**Zymomonas mobilis RNA polymerase, sigma 28 subunit, FliA/WhiG (ZMO0626)**

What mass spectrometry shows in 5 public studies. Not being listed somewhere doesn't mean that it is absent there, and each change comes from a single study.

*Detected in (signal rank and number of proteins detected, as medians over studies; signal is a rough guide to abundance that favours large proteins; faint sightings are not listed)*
  cultured cells: rank 950 of 1500 (4 studies, 890 to 1000)

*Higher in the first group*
  sucrose-adapted growth vs glucose growth, in extracellular fraction (culture supernatant) of Zymomonas mobilis ZM4 expressing Caulobacter crescentus glycosyl hydrolase GH3: 2.1× (n=3)

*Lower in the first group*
  100% hydrolysate vs minimal medium, in Zymomonas mobilis ZM4 cultures grown anaerobically: 2.3× (n=3)